LETM2, Mitochondrial proton/calcium exchanger protein, Arabidopsis thaliana

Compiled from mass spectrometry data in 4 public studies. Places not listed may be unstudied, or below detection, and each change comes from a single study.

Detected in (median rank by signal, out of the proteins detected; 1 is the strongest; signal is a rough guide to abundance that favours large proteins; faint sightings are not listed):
- mature pollen | no. 1300 of 3700 (1 study)
- seed | no. 3800 of 7800 (1 study)
- seedling | no. 3700 of 6800 (1 study)

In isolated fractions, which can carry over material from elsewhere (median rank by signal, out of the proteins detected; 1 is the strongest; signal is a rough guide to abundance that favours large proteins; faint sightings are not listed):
- seed, polysomes | no. 530 of 5300 (1 study)

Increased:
- Cvi-0 vs Col-0, imbibed seeds, polysomal fraction, in seeds of Arabidopsis thaliana accession Cvi-0 vs seeds of Arabidopsis thaliana accession Col-0: 2.1× (n=3)